**Felis catus RAB21 – Ras-related protein Rab-21**

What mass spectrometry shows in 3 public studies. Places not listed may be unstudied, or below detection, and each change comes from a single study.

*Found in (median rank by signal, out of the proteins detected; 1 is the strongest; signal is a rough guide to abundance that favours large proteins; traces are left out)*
* oocytes — no. 360 of 3200 (1 study)
* skeletal muscle — no. 920 of 2100 (1 study)
* renal cortex — no. 1100 of 2600 (1 study)
* renal medulla — no. 1200 of 2400 (1 study)